HTATIP2 HIV-1 Tat interactive protein 2 in Bos taurus [Q3SX02]

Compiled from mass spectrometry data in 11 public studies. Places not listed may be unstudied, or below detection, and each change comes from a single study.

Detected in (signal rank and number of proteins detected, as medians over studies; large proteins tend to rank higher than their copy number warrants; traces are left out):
- embryo — rank 400 of 1700 (1 study)
- 4-6 cell embryo — rank 440 of 1600 (1 study)
- anterior pituitary — rank 700 of 3800 (1 study)
- oocytes — rank 370 of 840 (1 study)
- 8-12 cell embryo — rank 620 of 1600 (1 study)
- sperm — rank 770 of 1700 (3 studies, 620 to 820)
- blastocyst — rank 1100 of 2200 (2 studies, 860 to 1400)
- kidney — rank 2300 of 5200 (1 study)
- submandibular gland — rank 2000 of 3100 (1 study)

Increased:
- primary bovine myoblast lines derived from skeletal muscle and expanded in culture; conventional differentiation medium vs undifferentiated myoblasts in myoblast medium: 1.7× (n=2)